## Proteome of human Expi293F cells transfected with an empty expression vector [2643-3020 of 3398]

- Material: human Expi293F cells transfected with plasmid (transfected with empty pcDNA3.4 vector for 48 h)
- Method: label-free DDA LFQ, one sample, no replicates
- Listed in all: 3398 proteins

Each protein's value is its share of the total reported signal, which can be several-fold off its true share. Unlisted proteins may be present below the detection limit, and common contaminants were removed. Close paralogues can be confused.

| symbol | protein name | amount (ppm) |
| --- | --- | --- |
| RMDN1 | Regulator of microtubule dynamics protein 1 | 27 |
| PRCC | Proline-rich protein PRCC | 27 |
| CHAF1A | Chromatin assembly factor 1 subunit A | 27 |
| DHPS | Deoxyhypusine synthase | 27 |
| IPO11 | Importin-11 | 27 |
| PAAF1 | Proteasomal ATPase-associated factor 1 | 27 |
| RIOK1 | Serine/threonine-protein kinase RIO1 | 27 |
| BNIP1 | Vesicle transport protein SEC20 | 26 |
| POLR2H | DNA-directed RNA polymerases I, II, and III subunit RPABC3 | 26 |
| TRA2A | Transformer-2 protein homolog alpha | 26 |
| CYP51A1 | Lanosterol 14-alpha demethylase | 26 |
| MRPL52 | Large ribosomal subunit protein mL52 | 26 |
| USP48 | Ubiquitin carboxyl-terminal hydrolase 48 | 26 |
| NCBP3 | Nuclear cap-binding protein subunit 3 | 26 |
| CCDC93 | Coiled-coil domain-containing protein 93 | 26 |
| NIPBL | Nipped-B-like protein | 26 |
| NUDT19 | Acyl-coenzyme A diphosphatase NUDT19 | 26 |
| FLAD1 | FAD synthase | 26 |
| NOP53 | Ribosome biogenesis protein NOP53 | 26 |
| PTBP2 | Polypyrimidine tract-binding protein 2 | 26 |
| VPS26B | Vacuolar protein sorting-associated protein 26B | 26 |
| DCP1A | mRNA-decapping enzyme 1A | 26 |
| MRPS18B | Small ribosomal subunit protein mS40 | 26 |
| ATG4B | Cysteine protease ATG4B | 26 |
| C19orf25 | UPF0449 protein C19orf25 | 26 |
| ZMAT2 | Zinc finger matrin-type protein 2 | 26 |
| CDC123 | Translation initiation factor eIF2 assembly protein | 26 |
| NELFCD | Negative elongation factor C/D | 26 |
| TRAPPC8 | Trafficking protein particle complex subunit 8 | 26 |
| ERGIC1 | Endoplasmic reticulum-Golgi intermediate compartment protein 1 | 26 |
| FERMT2 | Fermitin family homolog 2 | 25 |
| PACSIN2 | Protein kinase C and casein kinase substrate in neurons protein 2 | 25 |
| TMEM126A | Transmembrane protein 126A | 25 |
| BABAM1 | BRISC and BRCA1-A complex member 1 | 25 |
| TRIM26 | Tripartite motif-containing protein 26 | 25 |
| PRIM2 | DNA primase large subunit | 25 |
| STAMBP | STAM-binding protein | 25 |
| HAX1 | HCLS1-associated protein X-1 | 25 |
| NMD3 | 60S ribosomal export protein NMD3 | 25 |
| CWC22 | Pre-mRNA-splicing factor CWC22 homolog | 25 |
| MRPS15 | Small ribosomal subunit protein uS15m | 25 |
| CDC34 | Ubiquitin-conjugating enzyme E2 R1 | 25 |
| UBE4A | Ubiquitin conjugation factor E4 A | 25 |
| SLC4A1AP | Kanadaptin | 25 |
| TRMT5 | tRNA (guanine(37)-N(1))-methyltransferase | 25 |
| GCA | Grancalcin | 25 |
| GRAMD1A | Protein Aster-A | 25 |
| HK2 | Hexokinase-2 | 25 |
| LLPH | Protein LLP homolog | 25 |
| NUP37 | Nucleoporin Nup37 | 25 |
| LTN1 | E3 ubiquitin-protein ligase listerin | 25 |
| EXOSC5 | Exosome complex component RRP46 | 25 |
| ATL3 | Atlastin-3 | 25 |
| RBFOX2/RBFOX1 | RNA binding protein fox-1 homolog 2 | 24 |
| TST | Thiosulfate sulfurtransferase | 24 |
| OSTF1 | Osteoclast-stimulating factor 1 | 24 |
| MAK16 | Protein MAK16 homolog | 24 |
| LACTB2 | Endoribonuclease LACTB2 | 24 |
| ENPP4 | Bis(5'-adenosyl)-triphosphatase ENPP4 | 24 |
| ALDH4A1 | Delta-1-pyrroline-5-carboxylate dehydrogenase, mitochondrial | 24 |
| CHMP4A | Charged multivesicular body protein 4a | 24 |
| GOLGA5 | Golgin subfamily A member 5 | 24 |
| CDK6 | Cyclin-dependent kinase 6 | 24 |
| NDUFA2 | NADH dehydrogenase [ubiquinone] 1 alpha subcomplex subunit 2 | 24 |
| ATP6AP1 | V-type proton ATPase subunit S1 | 24 |
| GTPBP10 | GTP-binding protein 10 | 24 |
| PRKCI | Protein kinase C iota type | 24 |
| IMP4 | U3 small nucleolar ribonucleoprotein protein IMP4 | 24 |
| DCAF1 | DDB1- and CUL4-associated factor 1 | 24 |
| MTCH1 | Mitochondrial carrier homolog 1 | 24 |
| AARSD1 | Alanyl-tRNA editing protein Aarsd1 | 24 |
| RHOT1 | Mitochondrial Rho GTPase 1 | 24 |
| LSM1 | U6 snRNA-associated Sm-like protein LSm1 | 24 |
| HSDL1 | Inactive hydroxysteroid dehydrogenase-like protein 1 | 23 |
| DUS3L | tRNA-dihydrouridine(47) synthase [NAD(P)(+)]-like | 23 |
| RAB12 | Ras-related protein Rab-12 | 23 |
| RSL24D1 | Probable ribosome biogenesis protein RLP24 | 23 |
| STOM | Stomatin | 23 |
| CHAF1B | Chromatin assembly factor 1 subunit B | 23 |
| DUS1L | tRNA-dihydrouridine(16/17) synthase [NAD(P)(+)]-like | 23 |
| CKS2 | Cyclin-dependent kinases regulatory subunit 2 | 23 |
| SERPINB9 | Serpin B9 | 23 |
| PRORP | Mitochondrial ribonuclease P catalytic subunit | 23 |
| CBS | Cystathionine beta-synthase | 23 |
| GNE | Bifunctional UDP-N-acetylglucosamine 2-epimerase/N-acetylmannosamine kinase | 23 |
| NRBP1 | Nuclear receptor-binding protein | 23 |
| TCEAL4 | Transcription elongation factor A protein-like 4 | 23 |
| LAMC1 | Laminin subunit gamma-1 | 23 |
| TIMM8B | Mitochondrial import inner membrane translocase subunit Tim8 B | 23 |
| BROX | BRO1 domain-containing protein BROX | 23 |
| FOXK1 | Forkhead box protein K1 | 23 |
| ERAL1 | GTPase Era, mitochondrial | 23 |
| EXOC2 | Exocyst complex component 2 | 23 |
| GXYLT1 | Glucoside xylosyltransferase 1 | 23 |
| WDR46 | WD repeat-containing protein 46 | 23 |
| DNAJC13 | DnaJ homolog subfamily C member 13 | 23 |
| EXOC1 | Exocyst complex component 1 | 23 |
| NF1 | Neurofibromin | 23 |
| AURKB | Aurora kinase B | 23 |
| ENOPH1 | Enolase-phosphatase E1 | 23 |
| UBE2J1 | Ubiquitin-conjugating enzyme E2 J1 | 23 |
| FUCA1 | Tissue alpha-L-fucosidase | 23 |
| SLC12A2 | Solute carrier family 12 member 2 | 23 |
| UFSP2 | Ufm1-specific protease 2 | 22 |
| TMEM192 | Transmembrane protein 192 | 22 |
| NDUFB5 | NADH dehydrogenase [ubiquinone] 1 beta subcomplex subunit 5, mitochondrial | 22 |
| PRKAG1 | 5'-AMP-activated protein kinase subunit gamma-1 | 22 |
| UTP6 | U3 small nucleolar RNA-associated protein 6 homolog | 22 |
| CCDC97 | Coiled-coil domain-containing protein 97 | 22 |
| MIPEP | Mitochondrial intermediate peptidase | 22 |
| UBE2Q1 | Ubiquitin-conjugating enzyme E2 Q1 | 22 |
| DHX8 | ATP-dependent RNA helicase DHX8 | 22 |
| CSNK1A1/CSNK1A1L | Casein kinase I isoform alpha | 22 |
| AP1S1 | AP-1 complex subunit sigma-1A | 22 |
| ELP3 | Elongator complex protein 3 | 22 |
| ARHGEF1 | Rho guanine nucleotide exchange factor 1 | 22 |
| NIBAN2 | Protein Niban 2 | 22 |
| SCAF11 | Protein SCAF11 | 22 |
| CLASP1 | CLIP-associating protein 1 | 22 |
| SPEN | Msx2-interacting protein | 22 |
| PTRH1 | Peptidyl-tRNA hydrolase | 22 |
| UBE4B | Ubiquitin conjugation factor E4 B | 22 |
| HOOK1 | Protein Hook homolog 1 | 22 |
| ACP2 | Lysosomal acid phosphatase | 22 |
| MON2 | Protein MON2 homolog | 22 |
| CFAP298 | Cilia- and flagella-associated protein 298 | 22 |
| DMAP1 | DNA methyltransferase 1-associated protein 1 | 22 |
| CCNB1 | G2/mitotic-specific cyclin-B1 | 21 |
| ARMC8 | Armadillo repeat-containing protein 8 | 21 |
| HIP1 | Huntingtin-interacting protein 1 | 21 |
| COIL | Coilin | 21 |
| TBC1D5 | TBC1 domain family member 5 | 21 |
| CHAC2 | Glutathione-specific gamma-glutamylcyclotransferase 2 | 21 |
| HIGD1A | HIG1 domain family member 1A, mitochondrial | 21 |
| WDR44 | WD repeat-containing protein 44 | 21 |
| MEAF6 | Chromatin modification-related protein MEAF6 | 21 |
| PON2 | Serum paraoxonase/arylesterase 2 | 21 |
| DCAF13 | DDB1- and CUL4-associated factor 13 | 21 |
| PRKCD | Protein kinase C delta type | 21 |
| SLC27A4 | Long-chain fatty acid transport protein 4 | 21 |
| HMCES | Abasic site processing protein HMCES | 21 |
| ACY1 | Aminoacylase-1 | 21 |
| IMP3 | U3 small nucleolar ribonucleoprotein protein IMP3 | 21 |
| SCRN2 | Secernin-2 | 21 |
| LANCL2 | LanC-like protein 2 | 21 |
| UQCC6 | Ubiquinol-cytochrome c reductase complex assembly factor 6 | 21 |
| STIM1 | Stromal interaction molecule 1 | 21 |
| NBN | Nibrin | 21 |
| EHHADH | Peroxisomal bifunctional enzyme | 21 |
| NHERF2 | Na(+)/H(+) exchange regulatory cofactor NHE-RF2 | 21 |
| GMPPA | Mannose-1-phosphate guanylyltransferase regulatory subunit alpha | 21 |
| NT5C2 | Cytosolic purine 5'-nucleotidase | 21 |
| PPM1B | Protein phosphatase 1B | 21 |
| TTC27 | Tetratricopeptide repeat protein 27 | 21 |
| GTF2E2 | Transcription initiation factor IIE subunit beta | 21 |
| NAA35 | N-alpha-acetyltransferase 35, NatC auxiliary subunit | 21 |
| BCL2L13 | Bcl-2-like protein 13 | 21 |
| ACTR10 | Actin-related protein 10 | 21 |
| TBC1D4 | TBC1 domain family member 4 | 21 |
| HIP1R | Huntingtin-interacting protein 1-related protein | 21 |
| TAMM41 | Phosphatidate cytidylyltransferase, mitochondrial | 20 |
| PPP3R1 | Calcineurin subunit B type 1 | 20 |
| CUX1 | Homeobox protein cut-like 1 | 20 |
| DDX49 | Probable ATP-dependent RNA helicase DDX49 | 20 |
| ARHGAP1 | Rho GTPase-activating protein 1 | 20 |
| POLA1 | DNA polymerase alpha catalytic subunit | 20 |
| ATAD3B | ATPase family AAA domain-containing protein 3B | 20 |
| SERPINB1 | Leukocyte elastase inhibitor | 20 |
| VARS2 | Valine--tRNA ligase, mitochondrial | 20 |
| DDX51 | ATP-dependent RNA helicase DDX51 | 20 |
| ISCA2 | Iron-sulfur cluster assembly 2 homolog, mitochondrial | 20 |
| LSG1 | Large subunit GTPase 1 homolog | 20 |
| ZNF593 | Zinc finger protein 593 | 20 |
| LRWD1 | Leucine-rich repeat and WD repeat-containing protein 1 | 20 |
| HSD17B8 | (3R)-3-hydroxyacyl-CoA dehydrogenase | 20 |
| POM121C/POM121 | Nuclear envelope pore membrane protein POM 121C | 20 |
| KPNA6 | Importin subunit alpha-7 | 20 |
| CDK16 | Cyclin-dependent kinase 16 | 20 |
| MAPK9 | Mitogen-activated protein kinase 9 | 20 |
| AKT2 | RAC-beta serine/threonine-protein kinase | 20 |
| CCDC85C | Coiled-coil domain-containing protein 85C | 20 |
| RWDD4 | RWD domain-containing protein 4 | 20 |
| ARFGAP1 | ADP-ribosylation factor GTPase-activating protein 1 | 20 |
| LRRC1 | Leucine-rich repeat-containing protein 1 | 20 |
| DHX40 | Probable ATP-dependent RNA helicase DHX40 | 20 |
| FAM177A1 | Protein FAM177A1 | 20 |
| ECE1 | Endothelin-converting enzyme 1 | 20 |
| TTC19 | Tetratricopeptide repeat protein 19, mitochondrial | 20 |
| METTL1 | tRNA (guanine-N(7)-)-methyltransferase | 20 |
| MARCKSL1 | MARCKS-related protein | 19 |
| AKAP8 | A-kinase anchor protein 8 | 19 |
| ALG1 | Chitobiosyldiphosphodolichol beta-mannosyltransferase | 19 |
| MAIP1 | m-AAA protease-interacting protein 1, mitochondrial | 19 |
| SUN2 | SUN domain-containing protein 2 | 19 |
| SPC25 | Kinetochore protein Spc25 | 19 |
| YIPF3 | Protein YIPF3 | 19 |
| CXCR4 | C-X-C chemokine receptor type 4 | 19 |
| SPR | Sepiapterin reductase | 19 |
| PIH1D1 | PIH1 domain-containing protein 1 | 19 |
| ENDOD1 | Endonuclease domain-containing 1 protein | 19 |
| RBBP9 | Serine hydrolase RBBP9 | 19 |
| RBM38/RBM24 | RNA-binding protein 38 | 19 |
| WDR74 | WD repeat-containing protein 74 | 19 |
| TATDN1 | Deoxyribonuclease TATDN1 | 19 |
| ZNF512B | Zinc finger protein 512B | 19 |
| HDHD3 | Haloacid dehalogenase-like hydrolase domain-containing protein 3 | 19 |
| GOLT1B | Vesicle transport protein GOT1B | 19 |
| TMEM256 | Transmembrane protein 256 | 19 |
| NIPSNAP3A | Protein NipSnap homolog 3A | 19 |
| SFXN3 | Sideroflexin-3 | 19 |
| AK6 | Adenylate kinase isoenzyme 6 | 19 |
| PTPN9 | Tyrosine-protein phosphatase non-receptor type 9 | 19 |
| NECAP2 | Adaptin ear-binding coat-associated protein 2 | 19 |
| TCAF1 | TRPM8 channel-associated factor 1 | 19 |
| EXOSC8 | Exosome complex component RRP43 | 19 |
| EIF1AD | Probable RNA-binding protein EIF1AD | 19 |
| MAP7D1 | MAP7 domain-containing protein 1 | 19 |
| MAX | Protein max | 19 |
| MORC2 | ATPase MORC2 | 19 |
| CAMK2G | Calcium/calmodulin-dependent protein kinase type II subunit gamma | 19 |
| CCDC137 | Coiled-coil domain-containing protein 137 | 19 |
| GAK | Cyclin-G-associated kinase | 19 |
| DIAPH2 | Protein diaphanous homolog 2 | 18 |
| ACBD5 | Acyl-CoA-binding domain-containing protein 5 | 18 |
| SPTLC2 | Serine palmitoyltransferase 2 | 18 |
| GBA1 | Lysosomal acid glucosylceramidase | 18 |
| ASCC2 | Activating signal cointegrator 1 complex subunit 2 | 18 |
| YJU2 | Splicing factor YJU2 | 18 |
| NUDT16 | U8 snoRNA-decapping enzyme | 18 |
| PAXBP1 | PAX3- and PAX7-binding protein 1 | 18 |
| NXN | Nucleoredoxin | 18 |
| CREBBP | CREB-binding protein | 18 |
| NUBPL | Iron-sulfur cluster transfer protein NUBPL | 18 |
| RRP9 | U3 small nucleolar RNA-interacting protein 2 | 18 |
| TMEM87A | Transmembrane protein 87A | 18 |
| GNAI2 | Guanine nucleotide-binding protein G(i) subunit alpha-2 | 18 |
| EED | Polycomb protein EED | 18 |
| TFB1M | Dimethyladenosine transferase 1, mitochondrial | 18 |
| TMUB1 | Transmembrane and ubiquitin-like domain-containing protein 1 | 18 |
| EXD2 | Exonuclease 3'-5' domain-containing protein 2 | 18 |
| UBAP2 | Ubiquitin-associated protein 2 | 18 |
| MAP3K7 | Mitogen-activated protein kinase kinase kinase 7 | 18 |
| DERA | Deoxyribose-phosphate aldolase | 18 |
| PPOX | Protoporphyrinogen oxidase | 18 |
| METTL15/METTL15P1 | 12S rRNA N(4)-cytidine methyltransferase METTL15 | 18 |
| GMNN | Geminin | 18 |
| RDH13 | Retinol dehydrogenase 13 | 18 |
| ZNHIT6 | Box C/D snoRNA protein 1 | 18 |
| YTHDC2 | 3'-5' RNA helicase YTHDC2 | 18 |
| URB2 | Unhealthy ribosome biogenesis protein 2 homolog | 18 |
| ZNG1B/ZNG1C/ZNG1A/… | Zinc-regulated GTPase metalloprotein activator 1B | 18 |
| TRAPPC5 | Trafficking protein particle complex subunit 5 | 18 |
| BICD2 | Protein bicaudal D homolog 2 | 18 |
| RIPK1 | Receptor-interacting serine/threonine-protein kinase 1 | 18 |
| PKP2 | Plakophilin-2 | 18 |
| ABHD16A | Phosphatidylserine lipase ABHD16A | 18 |
| BPGM | Bisphosphoglycerate mutase | 18 |
| LSM14B | Protein LSM14 homolog B | 18 |
| RNF25 | E3 ubiquitin-protein ligase RNF25 | 18 |
| PKN1 | Serine/threonine-protein kinase N1 | 18 |
| TAF9B/TAF9 | Transcription initiation factor TFIID subunit 9B | 18 |
| TP53I3 | Quinone oxidoreductase PIG3 | 18 |
| JMJD6 | Bifunctional arginine demethylase and lysyl-hydroxylase JMJD6 | 18 |
| RNGTT | mRNA-capping enzyme | 18 |
| SRP19 | Signal recognition particle 19 kDa protein | 18 |
| ATRX | Transcriptional regulator ATRX | 17 |
| SYF2 | Pre-mRNA-splicing factor SYF2 | 17 |
| RBX1 | E3 ubiquitin-protein ligase RBX1 | 17 |
| INTS13 | Integrator complex subunit 13 | 17 |
| ARID3B | AT-rich interactive domain-containing protein 3B | 17 |
| KIAA1143 | Uncharacterized protein KIAA1143 | 17 |
| UBE2H | Ubiquitin-conjugating enzyme E2 H | 17 |
| RMND5A | E3 ubiquitin-protein transferase RMND5A | 17 |
| ABCB10 | ATP-binding cassette sub-family B member 10, mitochondrial | 17 |
| RCOR1/RCOR3 | REST corepressor 1 | 17 |
| ARFGAP3 | ADP-ribosylation factor GTPase-activating protein 3 | 17 |
| FNBP4 | Formin-binding protein 4 | 17 |
| XRN1 | 5'-3' exoribonuclease 1 | 17 |
| RRAS2 | Ras-related protein R-Ras2 | 17 |
| UACA | Uveal autoantigen with coiled-coil domains and ankyrin repeats | 17 |
| TBC1D10B | TBC1 domain family member 10B | 17 |
| PATL1 | Protein PAT1 homolog 1 | 17 |
| TMX3 | Protein disulfide-isomerase TMX3 | 17 |
| PI4K2A | Phosphatidylinositol 4-kinase type 2-alpha | 17 |
| TDRKH | Tudor and KH domain-containing protein | 17 |
| CXADR | Coxsackievirus and adenovirus receptor | 17 |
| QRSL1 | Glutamyl-tRNA(Gln) amidotransferase subunit A, mitochondrial | 17 |
| KAT7 | Histone acetyltransferase KAT7 | 17 |
| CEP55 | Centrosomal protein of 55 kDa | 17 |
| NHP2 | H/ACA ribonucleoprotein complex subunit 2 | 17 |
| PRKAB1 | 5'-AMP-activated protein kinase subunit beta-1 | 17 |
| CC2D1B | Coiled-coil and C2 domain-containing protein 1B | 17 |
| TLE5 | TLE family member 5 | 16 |
| CPSF4 | Cleavage and polyadenylation specificity factor subunit 4 | 16 |
| ARPC1A | Actin-related protein 2/3 complex subunit 1A | 16 |
| VAC14 | Protein VAC14 homolog | 16 |
| ARF6 | ADP-ribosylation factor 6 | 16 |
| SCARB1 | Scavenger receptor class B member 1 | 16 |
| RNMT | mRNA cap guanine-N(7) methyltransferase | 16 |
| SLMAP | Sarcolemmal membrane-associated protein | 16 |
| SWAP70 | Switch-associated protein 70 | 16 |
| WDR73 | Integrator complex assembly factor WDR73 | 16 |
| PPP2R5E | Serine/threonine-protein phosphatase 2A 56 kDa regulatory subunit epsilon isoform | 16 |
| ZCCHC3 | Zinc finger CCHC domain-containing protein 3 | 16 |
| TRAFD1 | TRAF-type zinc finger domain-containing protein 1 | 16 |
| DPH5 | Diphthine methyl ester synthase | 16 |
| ZNF787 | Zinc finger protein 787 | 16 |
| FNTA | Protein farnesyltransferase/geranylgeranyltransferase type-1 subunit alpha | 16 |
| RPUSD3 | Mitochondrial mRNA pseudouridine synthase RPUSD3 | 16 |
| GOLPH3 | Golgi phosphoprotein 3 | 16 |
| LRRC41 | Leucine-rich repeat-containing protein 41 | 16 |
| PDRG1 | p53 and DNA damage-regulated protein 1 | 16 |
| KIF3A | Kinesin-like protein KIF3A | 16 |
| POLE2 | DNA polymerase epsilon subunit 2 | 16 |
| MAP1S | Microtubule-associated protein 1S | 16 |
| WASHC3 | WASH complex subunit 3 | 16 |
| TJP2 | Tight junction protein 2 | 16 |
| ERAP1 | Endoplasmic reticulum aminopeptidase 1 | 16 |
| STK39 | STE20/SPS1-related proline-alanine-rich protein kinase | 16 |
| RNASEH2A | Ribonuclease H2 subunit A | 16 |
| MED15 | Mediator of RNA polymerase II transcription subunit 15 | 16 |
| WDR11 | WD repeat-containing protein 11 | 16 |
| RRP7A | Ribosomal RNA-processing protein 7 homolog A | 16 |
| EIF4E2 | Eukaryotic translation initiation factor 4E type 2 | 16 |
| INCENP | Inner centromere protein | 16 |
| MCAM | Cell surface glycoprotein MUC18 | 16 |
| CNNM3 | Metal transporter CNNM3 | 16 |
| SP3 | Transcription factor Sp3 | 16 |
| HMG20A | High mobility group protein 20A | 16 |
| NOP10 | H/ACA ribonucleoprotein complex subunit 3 | 16 |
| CTSA | Lysosomal protective protein | 16 |
| GIT1 | ARF GTPase-activating protein GIT1 | 16 |
| PPT2 | Lysosomal thioesterase PPT2 | 16 |
| INTS5 | Integrator complex subunit 5 | 16 |
| PDK1 | [Pyruvate dehydrogenase (acetyl-transferring)] kinase isozyme 1, mitochondrial | 16 |
| SGPL1 | Sphingosine-1-phosphate lyase 1 | 16 |
| PPM1A | Protein phosphatase 1A | 16 |
| NAA30 | N-alpha-acetyltransferase 30 | 15 |
| PODXL | Podocalyxin | 15 |
| DLGAP5 | Disks large-associated protein 5 | 15 |
| POLR2J3/POLR2J2/POLR2J | DNA-directed RNA polymerase II subunit RPB11-b2 | 15 |
| ERCC6 | DNA excision repair protein ERCC-6 | 15 |
| MPHOSPH8 | M-phase phosphoprotein 8 | 15 |
| HELZ | Probable helicase with zinc finger domain | 15 |
| ZC3H13 | Zinc finger CCCH domain-containing protein 13 | 15 |
| RP2 | Protein XRP2 | 15 |
| CDC42EP1 | Cdc42 effector protein 1 | 15 |
| MPZL1 | Myelin protein zero-like protein 1 | 15 |
| MARK2 | Serine/threonine-protein kinase MARK2 | 15 |
| NGFR | Tumor necrosis factor receptor superfamily member 16 | 15 |
| ETFDH | Electron transfer flavoprotein-ubiquinone oxidoreductase, mitochondrial | 15 |
| HTT | Huntingtin | 15 |
| CD46 | Membrane cofactor protein | 15 |
| CEP131 | Centrosomal protein of 131 kDa | 15 |
| MFN2 | Mitofusin-2 | 15 |
| SZRD1 | SUZ RNA-binding domain-containing | 15 |
| PPIC | Peptidyl-prolyl cis-trans isomerase C | 15 |
| RPAP1 | RNA polymerase II-associated protein 1 | 15 |
| MYO1E | Unconventional myosin-Ie | 15 |
| ATG5 | Autophagy protein 5 | 15 |
| CNOT3 | CCR4-NOT transcription complex subunit 3 | 15 |
| CNOT10 | CCR4-NOT transcription complex subunit 10 | 15 |
| USP16 | Ubiquitin carboxyl-terminal hydrolase 16 | 15 |
| BCR | Breakpoint cluster region protein | 15 |
| ERGIC3 | Endoplasmic reticulum-Golgi intermediate compartment protein 3 | 15 |
| ANAPC5 | Anaphase-promoting complex subunit 5 | 15 |
| NEB | Nebulin | 15 |
| BRCC3 | Lys-63-specific deubiquitinase BRCC36 | 15 |
| MARCHF5 | E3 ubiquitin-protein ligase MARCHF5 | 15 |
| TBP/TBPL2 | TATA-box-binding protein | 15 |
| SLX9 | Ribosome biogenesis protein SLX9 homolog | 14 |
| CTSL | Procathepsin L | 14 |
| FARS2 | Phenylalanine--tRNA ligase, mitochondrial | 14 |
| CANT1 | Soluble calcium-activated nucleotidase 1 | 14 |
| EML2 | Echinoderm microtubule-associated protein-like 2 | 14 |
| GRAMD1C | Protein Aster-C | 14 |
| DHX29 | ATP-dependent RNA helicase DHX29 | 14 |
| USP22/USP27X | Ubiquitin carboxyl-terminal hydrolase 22 | 14 |